# At1g47980 – Desiccation-like protein, Arabidopsis thaliana

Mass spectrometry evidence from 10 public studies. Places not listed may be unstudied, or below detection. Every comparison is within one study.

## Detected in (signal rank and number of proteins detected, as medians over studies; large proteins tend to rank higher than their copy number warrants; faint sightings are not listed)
- mature pollen  #84 of 3700 (1 study)
- seed  #330 of 1400 (3 studies, 64 to 420)
- dry seed  #1000 of 2800 (1 study)
- seedling  #2100 of 4000 (3 studies, 1900 to 3200)

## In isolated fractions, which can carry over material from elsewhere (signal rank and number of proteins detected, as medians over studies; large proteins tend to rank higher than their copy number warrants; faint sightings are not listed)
- seed, monosomes  #500 of 6300 (1 study)
- seed, polysomes  #840 of 5300 (1 study)

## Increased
- seeds of Arabidopsis thaliana accession Col-0; imbibed (48 h) vs freshly harvested seeds, polysomal fraction: 4.5-fold (n=3)
- seeds of Arabidopsis thaliana accession Cvi-0; imbibed (48 h) vs after-ripened seeds, monosomal fraction: 1.8-fold (n=3)
- seeds of Arabidopsis thaliana accession Cvi-0 vs seeds of Arabidopsis thaliana accession Col-0; Cvi-0 vs Col-0, imbibed seeds, monosomal fraction: 7.8-fold (n=3)
- seeds of Arabidopsis thaliana accession Cvi-0 vs seeds of Arabidopsis thaliana accession Col-0; Cvi-0 vs Col-0, imbibed seeds, polysomal fraction: 4.1-fold (n=3)

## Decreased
- seeds of Arabidopsis thaliana Col-0; 48 h vs 26 h after imbibition: 2.4-fold (n=3)
- seeds of Arabidopsis thaliana Col-0; 72 h vs 48 h after imbibition: 2.7-fold (n=3)
- whole seedlings of Arabidopsis thaliana Col-0 grown 3 days in the dark; 24 h white light vs 0 h (etiolated): 2.3-fold (n=3)
- whole seedlings of Arabidopsis thaliana Col-0 grown 3 days in the dark; 48 h white light vs 0 h (etiolated): 3.7-fold (n=3)
- whole seedlings of Arabidopsis thaliana Col-0 grown 3 days in the dark; 72 h white light vs 0 h (etiolated): 5.1-fold (n=3)
- whole seedlings of Arabidopsis thaliana Col-0 grown 3 days in the dark; 96 h white light vs 0 h (etiolated): 7.7-fold (n=3)